VC_2352 – Nucleoside permease, Vibrio cholerae [Q9KPL5]

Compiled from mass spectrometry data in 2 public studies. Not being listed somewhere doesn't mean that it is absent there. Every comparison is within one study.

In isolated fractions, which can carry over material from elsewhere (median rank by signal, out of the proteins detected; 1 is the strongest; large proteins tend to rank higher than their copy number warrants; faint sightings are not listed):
- cultured cells, membranes [no. 400 of 1700 (1 study)]

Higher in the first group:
- luxO and hapR double knockout vs luxO knockout — Vibrio cholerae cells — 1.3-fold (n=4)

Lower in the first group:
- rpoN knockout vs wild type — Vibrio cholerae cells — 1.4-fold (n=4)